**Atat1 (Alpha-tubulin N-acetyltransferase 1) in Mus musculus**

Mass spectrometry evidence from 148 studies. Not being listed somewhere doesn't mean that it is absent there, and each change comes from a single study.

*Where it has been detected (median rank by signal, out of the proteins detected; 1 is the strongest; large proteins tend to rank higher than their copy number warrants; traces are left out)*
• primary neurons: #440 of 9200 (1 study)
• inhibitory forebrain neurons: #540 of 3800 (1 study)
• cortical neurons (Mus musculus with West Nile virus): #750 of 4800 (1 study)
• embryonic cerebral cortex: #880 of 6200 (2 studies, 750 to 1000)
• hippocampal neurons: #1000 of 7300 (2 studies, 800 to 1300)
• cortical neurons: #880 of 4900 (9 studies, middle half 590 to 1000)
• embryo head: #1400 of 7400 (1 study)
• midbrain: #1300 of 5100 (1 study)
• cortico-hippocampal neurons: #1100 of 3800 (1 study)
• cortical cultures (Mus musculus with Human alphaherpesvirus 1): #1400 of 4100 (1 study)
• mixed forebrain culture: #1300 of 3300 (1 study)
• neocortex: #1700 of 5100 (1 study)
• cultured hippocampal neurons: #1600 of 4400 (1 study)
• cortical cultures: #1600 of 4200 (1 study)
• cerebral cortex: #2000 of 5600 (12 studies, middle half 1000 to 2400)
• prefrontal cortex: #2300 of 6200 (3 studies, 2200 to 2600)
• hypothalamus: #2400 of 6300 (5 studies, 1800 to 2700)
• brain: #2300 of 5800 (31 studies, middle half 1900 to 2700)
• thalamus: #2900 of 8800 (1 study)
• dentate gyrus: #1900 of 3800 (2 studies, 1800 to 2100)
• spinal cord stem cell cultures: #2300 of 4900 (1 study)
• corpus callosum: #2400 of 5100 (2 studies, 1800 to 2900)
• retina: #2400 of 5100 (2 studies, 2300 to 2500)
• nucleus accumbens: #2500 of 5400 (1 study)
• hippocampus: #2400 of 4700 (28 studies, middle half 1800 to 2500)
• cerebellum: #2700 of 6000 (5 studies, 2000 to 3500)
• neural progenitor cells: #2300 of 4300 (2 studies, 1100 to 3400)
• spinal cord: #2600 of 5300 (2 studies, 1800 to 3300)
• forebrain excitatory neurons: #2400 of 4700 (1 study)
• striatum: #2600 of 5100 (9 studies, middle half 1300 to 3100)
• ventral tegmental area: #2100 of 3200 (1 study)
• brainstem: #2600 of 5000 (2 studies, 1600 to 3600)
• posterior presomitic mesoderm: #3700 of 7800 (1 study)
• frontal cortex: #3200 of 5400 (2 studies, 2300 to 4100)
• spinal cord neural stem cells: #3200 of 5400 (1 study)
• brown adipose tissue: #3200 of 5300 (1 study)
• astrocytes: #3600 of 6400 (2 studies, 3400 to 3900)
• cortex: #3300 of 5400 (2 studies, 2800 to 3900)
• glomeruli: #4600 of 9700 (1 study)
• heart: #3800 of 6500 (2 studies, 3500 to 4100)
• mini-oocytes: #3800 of 6000 (1 study)
• kidney: #5400 of 11000 (1 study)
• liver: #5500 of 11000 (1 study)
• anterior presomitic mesoderm: #4600 of 7500 (1 study)
• somites: #4700 of 7500 (1 study)
• forebrain: #4700 of 7600 (1 study)
• glomerulus: #4600 of 7200 (2 studies, 3400 to 5800)
• podocytes: #4800 of 7400 (1 study)
• brain endothelial cells: #5000 of 7200 (1 study)
• lung: #6600 of 9700 (1 study)

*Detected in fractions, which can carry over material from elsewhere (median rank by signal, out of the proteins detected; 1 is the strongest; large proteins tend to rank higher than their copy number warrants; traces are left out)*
• primary hepatocytes, culture medium: #160 of 2900 (1 study)
• cortical neuron neurites, neurites: #330 of 4500 (1 study)
• frontal cortex, synaptosomes: #520 of 3000 (1 study)
• cortical neuron soma, soma: #840 of 5800 (1 study)
• cerebral cortex, synaptoneurosomes: #1500 of 8600 (1 study)
• hippocampus, synaptosomes: #1500 of 5000 (1 study)

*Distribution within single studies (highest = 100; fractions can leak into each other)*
• brain 100, kidney 31, liver 30
• brain 100, gonadal adipose tissue 14, heart 14, lung 11, down to stomach 8
• dorsal spinal cord 100, sciatic nerve 25, dorsal root ganglion 20

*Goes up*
• 2i + LIF medium vs serum + LIF medium, in 46C mouse embryonic stem cells: 1.9x (n=2)
• 6-AN/Cys@ZIF-8 (24 h) vs untreated, in mouse Hepa1-6 hepatoma cells: 1.6x (n=4)
• 4F mini-oocytes (day 21) vs in vivo fully grown oocytes, in oocyte-like cells (mini-oocytes) induced in culture from mouse embryonic stem cells vs fully grown oocytes collected from ovaries of mice: 1.5x (n=3)
• E15.5 vs E14, in neocortex lysate of CD-1 mice: 2.4x (n=3)
• Mov10l1 conditional knockout vs littermate control, in testes of adult mice: 3.5x (n=5)

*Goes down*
• Lamp2a knockout vs wild type, in cortex and hippocampus of mouse brain: 2x (n=3)
• 4 weeks vs 1 week of age, in brain of C57BL/6J mice: 3.5x (n=9)
• late 2-cell embryo vs late 1-cell embryo, in mouse oocytes and preimplantation embryos: 2x (n=3)
• CDAHFD vs regular chow, in liver of mice: 2.1x (n=6)

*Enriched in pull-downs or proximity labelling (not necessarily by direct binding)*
• APEX2 labeling vs APEX2-negative control, in streptavidin pull-downs from medial forebrain bundle of adult mice with APEX2 expressed in dopaminergic neurons: quantified only in MFB APEX2 (n=4)
• Anxa1-Cre APEX2 pull-down vs Cre-negative control, Lrrk2 G2019S vehicle, in streptavidin pull-downs of APEX2-biotinylated proteins from the striatum of adult mice with Anxa1-Cre-targeted dopamine axons: 6.6x (n=3)

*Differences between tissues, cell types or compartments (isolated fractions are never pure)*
• brain capillary fraction vs whole brain lysate, in Mus musculus: 3.1x lower (n=4)
• isolated brain endothelial cells vs full brain tissue, in Mus musculus: 19x lower (n=4)
• GFP-positive interneurons vs GFP-negative cells, both sham, in Mus musculus: 8.5x higher (n=6)
• dorsal spinal cord vs dorsal root ganglia, in Mus musculus: 5.1x higher (n=6)
• kidney vs brain, in Mus musculus: 3.3x lower (n=2)
• liver vs brain, in Mus musculus: 3.4x lower (n=2)

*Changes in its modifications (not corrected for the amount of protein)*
• S276 phosphorylation (Q8K341): P301S (PS19) tauopathy model vs wild type, in brain (anterior left hemisphere) of mice: 2.1x higher (n=4)
• S292 phosphorylation (UID12249): 1 Gy X-rays vs unirradiated, 4 h after irradiation, in mouse IB10 embryonic stem cells: 1.5x lower (n=6)
• S315 phosphorylation (Q8K341): BCNU and auranofin (2 h) vs untreated, both without insulin, in 3T3-L1 adipocytes differentiated in culture from fibroblasts: 1.9x lower (n=4)
• S315 phosphorylation (Q8K341): BCNU and auranofin (2 h) vs untreated, both stimulated with insulin, in 3T3-L1 adipocytes differentiated in culture from fibroblasts: 2.2x lower (n=4)
• S315 phosphorylation (Q8K341): insulin (100 nM, 10 min) vs no insulin, in control cells, in mouse 3T3-L1 adipocytes differentiated in culture: 2x lower (n=6)
• S315 phosphorylation (Q8K341): high KCl (56 mM, 5 min) vs low KCl (5.6 mM, 5 min), in cultured hippocampal neurons from mouse embryos (DIV21): 1.4x lower (n=4)